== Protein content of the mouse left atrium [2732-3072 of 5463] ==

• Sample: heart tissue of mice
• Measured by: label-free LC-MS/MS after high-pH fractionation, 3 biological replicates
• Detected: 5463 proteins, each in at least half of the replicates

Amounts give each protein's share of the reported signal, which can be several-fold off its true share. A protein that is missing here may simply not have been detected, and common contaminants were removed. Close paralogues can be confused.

Glutathione S-transferase theta-3 (Gstt3): 18 ppm; DnaJ homolog subfamily C member 7 (Dnajc7): 18 ppm; zinc finger, CCHC domain containing 6 (Zcchc6): 18 ppm, seen in 2 of 3; Nck-associated protein 1 (Nckap1): 18 ppm; Mammalian ependymin-related protein 1 (Epdr1): 18 ppm; Serine protease inhibitor A3M (Serpina3m): 18 ppm; Protein preY, mitochondrial (Pyurf): 18 ppm; Myocardial zonula adherens protein (Myzap): 18 ppm; Guanylate-binding protein 7 (Gbp7): 18 ppm; Dipeptidyl peptidase 9 (Dpp9): 18 ppm; Tensin-3 (Tns3): 18 ppm; Zinc finger RNA-binding protein (Zfr): 18 ppm; Small ribosomal subunit protein mS25 (Mrps25): 18 ppm; Protein mono-ADP-ribosyltransferase PARP4 (Parp4): 18 ppm; Chromodomain-helicase-DNA-binding protein 6 (Chd6): 18 ppm; 2',5'-phosphodiesterase 12 (Pde12): 18 ppm; Phosphatidylserine lipase ABHD16A (Abhd16a): 18 ppm; valosin containing protein (p97)/p47 complex interacting protein 1 (Vcpip1): 18 ppm; RNA-binding protein 8A (Rbm8a): 18 ppm; CD81 antigen (Cd81): 18 ppm; Deubiquitinase OTUD6B (Otud6b): 18 ppm; Protein O-glucosyltransferase 3 (Poglut3): 18 ppm; Natriuretic peptides B (Nppb): 18 ppm; Anthrax toxin receptor 2 (Antxr2): 18 ppm; phosphoenolpyruvate carboxykinase 2 (mitochondrial) (Pck2): 18 ppm; Transmembrane emp24 domain-containing protein 2 (Tmed2): 18 ppm.
E3 ubiquitin-protein ligase RBBP6 (Rbbp6): 18 ppm; Protein RCC2 (Rcc2): 18 ppm; TSC22 domain family protein 4 (Tsc22d4): 18 ppm; Hormone-sensitive lipase (Lipe): 18 ppm; Exosome RNA helicase MTR4 (Mtrex): 18 ppm; Caveolin-2 (Cav2): 18 ppm; Metalloendopeptidase OMA1, mitochondrial (Oma1): 18 ppm; Tumor protein p63-regulated gene 1-like protein (Tprg1l): 18 ppm; Transcription elongation regulator 1 (Tcerg1): 18 ppm; Ubiquitin carboxyl-terminal hydrolase 10 (Usp10): 17 ppm; Transmembrane protein 256 (Tmem256): 17 ppm; Proteasome activator complex subunit 3 (Psme3): 17 ppm; Small ribosomal subunit protein mS37 (Chchd1): 17 ppm; NHP2-like protein 1 (Snu13): 17 ppm; Serine/threonine-protein kinase SIK3 (Sik3): 17 ppm; RIKEN cDNA 2310035C23 gene (Kiaa1468): 17 ppm; GDP-L-fucose synthase (Gfus): 17 ppm; Protein Z-dependent protease inhibitor (Serpina10): 17 ppm; Importin subunit alpha-7 (Kpna6): 17 ppm; Large ribosomal subunit protein mL55 (Mrpl55): 17 ppm; Carboxypeptidase B2 (Cpb2): 17 ppm; Nestin (Nes): 17 ppm; Rab-interacting lysosomal protein (Rilp): 17 ppm; Histidine--tRNA ligase, mitochondrial (Hars2): 17 ppm; mesothelin (Msln): 17 ppm; Carbonyl reductase [NADPH] 3 (Cbr3): 17 ppm.
Anoctamin-10 (Ano10): 17 ppm; STT3, subunit of the oligosaccharyltransferase complex, homolog B (S. cerevisiae) (Stt3b): 17 ppm; RILP-like protein 1 (Rilpl1): 17 ppm; Protein dpy-30 homolog (Dpy30): 17 ppm; Barrier-to-autointegration factor (Banf1): 17 ppm; ADP-ribosylation factor-binding protein GGA1 (Gga1): 17 ppm; Quinone oxidoreductase-like protein 1 (Cryzl1): 17 ppm; Translation initiation factor eIF2B subunit delta (Eif2b4): 17 ppm; mitochondrial ribosomal protein S18A (Mrps18a): 17 ppm; E3 ubiquitin-protein ligase UBR3 (Ubr3): 17 ppm; tRNA methyltransferase 10 homolog C (Trmt10c): 17 ppm; Interferon regulatory factor 2-binding protein 2 (Irf2bp2): 17 ppm; 17S U2 SnRNP complex component HTATSF1 (Htatsf1): 17 ppm; U6 snRNA-associated Sm-like protein LSm3 (Lsm3): 17 ppm; Phosphatidylinositol 5-phosphate 4-kinase type-2 beta (Pip4k2b): 17 ppm; Secernin-1 (Scrn1): 17 ppm; Striatin-4 (Strn4): 17 ppm; Iron-sulfur cluster transfer protein NUBPL (Nubpl): 17 ppm; Guanine nucleotide exchange protein SMCR8 (Smcr8): 17 ppm; Acyl-coenzyme A diphosphatase NUDT19 (Nudt19): 17 ppm; Transportin-3 (Tnpo3): 17 ppm; Quinone oxidoreductase-like protein 2 (Cryzl2): 17 ppm; PDZ domain-containing protein GIPC1 (Gipc1): 17 ppm; Synemin (Synm): 17 ppm; Activated RNA polymerase II transcriptional coactivator p15 (Sub1): 17 ppm; RNA-binding protein 25 (Rbm25): 17 ppm.
6-pyruvoyl tetrahydrobiopterin synthase (Pts): 17 ppm; Glycosylphosphatidylinositol-anchored high density lipoprotein-binding protein 1 (Gpihbp1): 17 ppm; Ufm1-specific protease 2 (Ufsp2): 17 ppm; COMM domain-containing protein 9 (Commd9): 17 ppm; vacuolar protein sorting 16 (yeast) (Vps16): 17 ppm; Protein O-GlcNAcase (Oga): 17 ppm; Mitochondrial import inner membrane translocase subunit Tim10 B (Timm10b): 17 ppm; SWI/SNF-related matrix-associated actin-dependent regulator of chromatin subfamily E member 1 (Smarce1): 17 ppm; Tyrosine-protein kinase Lyn (Lyn): 17 ppm; Lysophospholipase D GDPD1 (Gdpd1): 17 ppm; A kinase (PRKA) anchor protein 13 (Akap13): 17 ppm; Protein odr-4 homolog (Odr4): 17 ppm; cAMP-dependent protein kinase inhibitor alpha (Pkia): 17 ppm; Membrane-associated progesterone receptor component 2 (Pgrmc2): 17 ppm; neuroblastoma amplified sequence (Nbas): 17 ppm; Ankyrin repeat and SOCS box protein 2 (Asb2): 17 ppm; Ras-related GTP-binding protein A (Rraga/Rragb): 17 ppm; Rabenosyn-5 (Rbsn): 17 ppm; Ubiquitin-associated protein 2 (Ubap2): 17 ppm; Protein PRRC2A (Prrc2a): 17 ppm; ATP-binding cassette sub-family F member 3 (Abcf3): 17 ppm; Transforming growth factor beta-1-induced transcript 1 protein (Tgfb1i1): 16 ppm; Lysosomal alpha-glucosidase (Gaa): 16 ppm; replication protein A1 (Rpa1): 16 ppm; WD repeat and FYVE domain-containing protein 1 (Wdfy1): 16 ppm; 5-aminolevulinate synthase, non-specific, mitochondrial (Alas1): 16 ppm.
Protein BRICK1 (Brk1): 16 ppm; Protein mago nashi homolog (Magoh): 16 ppm; Copper homeostasis protein cutC homolog (Cutc): 16 ppm; Xaa-Pro aminopeptidase 3 (Xpnpep3): 16 ppm; family with sequence similarity 175, member B (Abraxas2): 16 ppm; spectrin beta, non-erythrocytic 2 (Sptbn2): 16 ppm; Metalloreductase STEAP4 (Steap4): 16 ppm; SH3 and multiple ankyrin repeat domains protein 3 (Shank3): 16 ppm; Splicing factor U2AF 35 kDa subunit (U2af1): 16 ppm; actin-binding LIM protein 2 (Ablim2): 16 ppm; Protein DEK (Dek): 16 ppm; Switch-associated protein 70 (Swap70): 16 ppm; Elongator complex protein 1 (Elp1): 16 ppm; Serum paraoxonase/arylesterase 2 (Pon2): 16 ppm; Transmembrane protein 263 (Tmem263): 16 ppm; Serum amyloid A-4 protein (Saa4): 16 ppm; 5'-AMP-activated protein kinase catalytic subunit alpha-1 (Prkaa1): 16 ppm; Oxysterol-binding protein-related protein 1 (Osbpl1a): 16 ppm; Polypeptide N-acetylgalactosaminyltransferase 2 (Galnt2): 16 ppm; Succinate dehydrogenase assembly factor 4, mitochondrial (Sdhaf4): 16 ppm; Serine/threonine-protein phosphatase PP1-gamma catalytic subunit (Ppp1cc): 16 ppm; Synaptosomal-associated protein 47 (Snap47): 16 ppm; SEC14-like protein 2 (Sec14l2): 16 ppm; 5'-AMP-activated protein kinase subunit beta-2 (Prkab2): 16 ppm; 2',3'-cyclic-nucleotide 3'-phosphodiesterase (Cnp): 16 ppm; guanylate-binding protein 9 (Gbp9): 16 ppm.
Zinc phosphodiesterase ELAC protein 2 (Elac2): 16 ppm; F-BAR domain only protein 2 (Fcho2): 16 ppm; Long-chain-fatty-acid--CoA ligase 6 (Acsl6): 16 ppm; Arginine and glutamate-rich protein 1 (Arglu1): 16 ppm; SLAIN motif-containing protein 2 (Slain2): 16 ppm; Integral membrane protein 2B (Itm2b): 16 ppm; IKBKB interacting protein (Ikbip): 16 ppm; Small ribosomal subunit protein bS16m (Mrps16): 16 ppm; protein interacting with C kinase 1 (Pick1): 16 ppm; Potassium voltage-gated channel subfamily KQT member 1 (Kcnq1): 16 ppm; Charged multivesicular body protein 3 (Chmp3): 16 ppm; Argininosuccinate synthase (Ass1): 16 ppm; WD40 repeat-containing protein SMU1 (Smu1): 16 ppm; UPF0696 protein C11orf68 homolog (Bles03): 16 ppm; synaptojanin 1 (Synj1): 16 ppm; E3 ubiquitin/ISG15 ligase TRIM25 (Trim25): 16 ppm; Oxidoreductase-like domain-containing protein 1 (Oxld1): 16 ppm; Thy-1 membrane glycoprotein (Thy1): 16 ppm; Arginyl-tRNA--protein transferase 1 (Ate1): 16 ppm; 5'-nucleotidase (Nt5e): 16 ppm; Lysophosphatidylserine lipase ABHD12 (Abhd12): 16 ppm; uveal autoantigen with coiled-coil domains and ankyrin repeats (Uaca): 16 ppm; N-acetylglucosamine-6-sulfatase (Gns): 16 ppm; ER membrane protein complex subunit 8 (Emc8): 16 ppm; Fibroleukin (Fgl2): 16 ppm; phosphatidylinositol 4-kinase, catalytic, alpha polypeptide (Pi4ka): 16 ppm.
kinesin family member 13B (Kif13b): 16 ppm; Glutamyl-tRNA(Gln) amidotransferase subunit C, mitochondrial (Gatc): 16 ppm; Epsin-2 (Epn2): 16 ppm; Protein phosphatase PTC7 homolog (Pptc7): 16 ppm; WD repeat-containing protein 7 (Wdr7): 16 ppm; Trafficking protein particle complex subunit 6B (Trappc6b): 16 ppm; NAD-capped RNA hydrolase NUDT12 (Nudt12): 16 ppm; Ferredoxin-2, mitochondrial (Fdx2): 16 ppm; ATP-dependent RNA helicase DHX30 (Dhx30): 16 ppm; Ubiquitin-like protein 5 (Ubl5): 16 ppm; Peflin (Pef1): 16 ppm; C-type mannose receptor 2 (Mrc2): 16 ppm; phospholipase C, beta 4 (Plcb4): 15 ppm; DnaJ homolog subfamily C member 10 (Dnajc10): 15 ppm; transmembrane protein 214 (Tmem214): 15 ppm; Exocyst complex component 8 (Exoc8): 15 ppm; CD200 antigen (Cd200): 15 ppm; General transcription factor IIF subunit 1 (Gtf2f1): 15 ppm; Nucleolar RNA helicase 2 (Ddx21): 15 ppm; Superkiller complex protein 8 (Skic8): 15 ppm; Septin-5 (Septin5): 15 ppm; Nuclear distribution protein nudE homolog 1 (Nde1): 15 ppm; Superkiller complex protein 2 (Skic2): 15 ppm; Small ribosomal subunit protein uS2m (Mrps2): 15 ppm; Apolipoprotein C-II (Apoc2): 15 ppm; Acyl-coenzyme A thioesterase 11 (Acot11): 15 ppm.
Zinc finger protein 22 (Znf22): 15 ppm; BAG family molecular chaperone regulator 5 (Bag5): 15 ppm; Transcription factor p65 (Rela): 15 ppm; EPM2A-interacting protein 1 (Epm2aip1): 15 ppm; cut-like homeobox 1 (Cux1): 15 ppm; leucine rich repeat containing 57 (Lrrc57): 15 ppm; Sorting nexin-9 (Snx9): 15 ppm; Zinc finger protein 512 (Znf512): 15 ppm; Protein canopy homolog 4 (Cnpy4): 15 ppm; Isoamyl acetate-hydrolyzing esterase 1 homolog (Iah1): 15 ppm; Epididymis-specific alpha-mannosidase (Man2b2): 15 ppm; La-related protein 1 (Larp1): 15 ppm; Signal recognition particle 9 kDa protein (Srp9): 15 ppm; COMM domain-containing protein 3 (Commd3): 15 ppm; Ras-related GTP-binding protein C (Rragc): 15 ppm; LanC-like protein 2 (Lancl2): 15 ppm; hexose-6-phosphate dehydrogenase (glucose 1-dehydrogenase) (H6pd): 15 ppm; Diablo IAP-binding mitochondrial protein (Diablo): 15 ppm; RAB7A-interacting MON1-CCZ1 complex subunit 1 (Rimoc1): 15 ppm; Flavin-containing monooxygenase 5 (Fmo5): 15 ppm; neurexophilin and PC-esterase domain family, member 5 (Nxpe5): 15 ppm; Phosphopantothenate--cysteine ligase (Ppcs): 15 ppm; vesicle transport through interaction with t-SNAREs 1B (Vti1b): 15 ppm; U2 small nuclear ribonucleoprotein A' (Snrpa1): 15 ppm; TRIO and F-actin-binding protein (Triobp): 15 ppm; ADP-ribosylhydrolase ARH1 (Adprh): 15 ppm.
rRNA 2'-O-methyltransferase fibrillarin (Fbl): 15 ppm; trafficking protein particle complex 8 (Trappc8): 15 ppm; Peptide-N(4)-(N-acetyl-beta-glucosaminyl)asparagine amidase (Ngly1): 15 ppm; Active breakpoint cluster region-related protein (Abr): 15 ppm; Ataxin-10 (Atxn10): 15 ppm; Abl interactor 1 (Abi1): 15 ppm; V-type proton ATPase subunit F (Atp6v1f): 15 ppm; Muscarinic acetylcholine receptor M2 (Chrm2): 15 ppm; RNA-binding protein EWS (Ewsr1): 15 ppm; Tetratricopeptide repeat protein 1 (Ttc1): 15 ppm; Guanine nucleotide-binding protein G(I)/G(S)/G(O) subunit gamma-11 (Gng11): 15 ppm; Endoplasmic reticulum-Golgi intermediate compartment protein 1 (Ergic1): 15 ppm; Tropomodulin-3 (Tmod3): 15 ppm; mitochondrial tumor suppressor 1 (Mtus1): 15 ppm; Charged multivesicular body protein 2b (Chmp2b): 15 ppm; Proline-rich AKT1 substrate 1 (Akt1s1): 15 ppm; Coiled-coil domain-containing protein 6 (Ccdc6): 15 ppm; Small ubiquitin-related modifier 1 (Sumo1): 15 ppm; Stathmin (Stmn1): 15 ppm; LSM2 homolog, U6 small nuclear RNA associated (S. cerevisiae) (Lsm2): 15 ppm; WD repeat-containing protein 48 (Wdr48): 15 ppm; Spermine synthase (Sms): 15 ppm; Dipeptidyl peptidase 1 (Ctsc): 15 ppm; Raftlin (Rftn1): 15 ppm; Small ribosomal subunit protein uS12m (Mrps12): 15 ppm; Drebrin (Dbn1): 15 ppm.
COMM domain-containing protein 1 (Commd1): 15 ppm; Dedicator of cytokinesis protein 1 (Dock1): 15 ppm; Nitric oxide synthase 3 (Nos3): 15 ppm; Programmed cell death protein 6 (Pdcd6): 15 ppm; Growth hormone-inducible transmembrane protein (Ghitm): 15 ppm; UBX domain protein 4 (Ubxn4): 15 ppm; Slit homolog 3 protein (Slit3): 15 ppm; Pentatricopeptide repeat-containing protein 2, mitochondrial (Ptcd2): 15 ppm; transmembrane protein 205 (Tmem205): 15 ppm; small integral membrane protein 20 (Smim20): 15 ppm; Bifunctional 3'-phosphoadenosine 5'-phosphosulfate synthase 2 (Papss2): 15 ppm; Ammonium transporter Rh type A (Rhag): 14 ppm; Protein phosphatase Mn(2+)-dependent 1K (Ppm1k): 14 ppm; Casitas B-lineage lymphoma (Cbl): 14 ppm; Very-long-chain (3R)-3-hydroxyacyl-CoA dehydratase 3 (Hacd3): 14 ppm; Nischarin (Nisch): 14 ppm; Chromatin target of PRMT1 protein (Chtop): 14 ppm; Caskin-2 (Caskin2): 14 ppm; Selenoprotein M (Selenom): 14 ppm; Methylosome protein WDR77 (Wdr77): 14 ppm; CDK5 regulatory subunit-associated protein 3 (Cdk5rap3): 14 ppm; GTPase Era, mitochondrial (Eral1): 14 ppm; Multifunctional methyltransferase subunit TRM112-like protein (Trmt112): 14 ppm; FAD-dependent oxidoreductase domain-containing protein 1 (Foxred1): 14 ppm; Regulator of microtubule dynamics protein 3 (Rmdn3): 14 ppm; TSC22 domain family, member 1 (Tsc22d1): 14 ppm, seen in 2 of 3.
Ubiquitin-conjugating enzyme E2 R2 (Ube2r2): 14 ppm; Nuclear pore complex protein Nup54 (Nup54): 14 ppm; Ral GTPase activating protein, beta subunit (non-catalytic) (Ralgapb): 14 ppm; OCIA domain-containing protein 2 (Ociad2): 14 ppm; Endoplasmic reticulum-Golgi intermediate compartment protein 3 (Ergic3): 14 ppm; Surfeit locus protein 4 (Surf4): 14 ppm; Ras association (RalGDS/AF-6) and pleckstrin homology domains 1 (Raph1): 14 ppm; Small EDRK-rich factor 2 (Serf2/Serf1): 14 ppm; choroidermia (Chm): 14 ppm; Rab GTPase-binding effector protein 2 (Rabep2): 14 ppm; Argininosuccinate lyase (Asl): 14 ppm; Ferroptosis suppressor protein 1 (Aifm2): 14 ppm; Islet cell autoantigen 1 (Ica1): 14 ppm; Transport and Golgi organization protein 6 homolog (Tango6): 14 ppm; predicted pseudogene 10273 (Gm10273): 14 ppm; Brefeldin A-inhibited guanine nucleotide-exchange protein 2 (Arfgef2): 14 ppm; Chloride intracellular channel protein 3 (Clic3): 14 ppm; Optineurin (Optn): 14 ppm; TAM41, mitochondrial translocator assembly and maintenance protein, homolog (S. cerevisiae) (Tamm41): 14 ppm; vesicle-associated membrane protein 8 (Vamp8): 14 ppm; Large ribosomal subunit protein mL54 (Mrpl54): 14 ppm; Protein PBDC1 (Pbdc1): 14 ppm; leucine rich repeat containing 40 (Lrrc40): 14 ppm; Four and a half LIM domains protein 3 (Fhl3): 14 ppm; Thiamine-triphosphatase (Thtpa): 14 ppm; exocyst complex component 1 (Exoc1): 14 ppm.
Mitochondrial ribosome-associated GTPase 1 (Mtg1): 14 ppm; Twisted gastrulation protein homolog 1 (Twsg1): 14 ppm; Liprin-beta-1 (Ppfibp1): 14 ppm; Small nuclear ribonucleoprotein G (Snrpg): 14 ppm; C-type lectin domain family 3, member b (Clec3b): 14 ppm; Conserved oligomeric Golgi complex subunit 5 (Cog5): 14 ppm; E3 ubiquitin-protein ligase TRIP12 (Trip12): 14 ppm; Large ribosomal subunit protein mL63 (Mrpl57): 14 ppm; Riboflavin kinase (Rfk): 14 ppm; Tyrosine-protein kinase CSK (Csk): 14 ppm; Glutathione S-transferase theta-2 (Gstt2): 14 ppm; Phospholipase A and acyltransferase 3 (Plaat3): 14 ppm; 5'-3' exoribonuclease 2 (Xrn2): 14 ppm; hyaluronic acid binding protein 4 (Habp4): 14 ppm; Trimeric intracellular cation channel type A (Tmem38a): 14 ppm, seen in 2 of 3; Calcium/calmodulin-dependent protein kinase type II subunit alpha (Camk2a): 14 ppm; interferon gamma inducible protein 47 (Ifi47): 14 ppm; PHD finger-like domain-containing protein 5A (Phf5a): 14 ppm; Protein PET100 homolog, mitochondrial (Pet100): 14 ppm; Small integral membrane protein 8 (Smim8): 14 ppm; NudC domain-containing protein 2 (Nudcd2): 14 ppm; Trafficking protein particle complex subunit 5 (Trappc5): 14 ppm; major urinary protein 3 (Mup3): 14 ppm; melanoma antigen, family D, 2 (Maged2): 14 ppm; Trafficking protein particle complex subunit 3 (Trappc3): 14 ppm; Sphingomyelin phosphodiesterase 2 (Smpd2): 14 ppm.
UPF0462 protein C4orf33 homolog (D3Ertd751e): 14 ppm; Melanoma-associated antigen D1 (Maged1): 14 ppm; Calcium load-activated calcium channel (Tmco1): 14 ppm; ADP-ribosylation factor-like protein 8B (Arl8b): 14 ppm; Ribose-phosphate pyrophosphokinase 2 (Prps2): 14 ppm; Stromal cell-derived factor 2 (Sdf2): 13 ppm; ADP-ribose pyrophosphatase, mitochondrial (Nudt9): 13 ppm; VPS35 endosomal protein-sorting factor-like (Vps35l): 13 ppm; chloride channel CLIC-like 1 (Clcc1): 13 ppm; Translation initiation factor eIF2B subunit beta (Eif2b2): 13 ppm; FK506-binding protein 15 (Fkbp15): 13 ppm; NAD-dependent protein deacetylase sirtuin-3 (Sirt3): 13 ppm; Spermidine synthase (Srm): 13 ppm; DEAD (Asp-Glu-Ala-Asp) box polypeptide 46 (Ddx46): 13 ppm; cyclin G associated kinase (Gak): 13 ppm; Protein FAM234A (Fam234a): 13 ppm; Charged multivesicular body protein 5 (Chmp5): 13 ppm; Proteasome subunit beta type-8 (Psmb8): 13 ppm; Dolichyl-diphosphooligosaccharide--protein glycosyltransferase subunit STT3A (Stt3a): 13 ppm; Enolase-phosphatase E1 (Enoph1): 13 ppm; Coronin-6 (Coro6): 13 ppm; Eukaryotic translation initiation factor 4E-binding protein 1 (Eif4ebp1): 13 ppm; Small ribosomal subunit protein uS3m (Mrps24): 13 ppm; Synapse-associated protein 1 (Syap1): 13 ppm; integrin beta 5 (Itgb5): 13 ppm; Myeloid-associated differentiation marker (Myadm): 13 ppm.
Nuclear pore glycoprotein p62 (Nup62): 13 ppm; G protein-activated inward rectifier potassium channel 4 (Kcnj5): 13 ppm; membrane associated guanylate kinase, WW and PDZ domain containing 3 (Magi3): 13 ppm.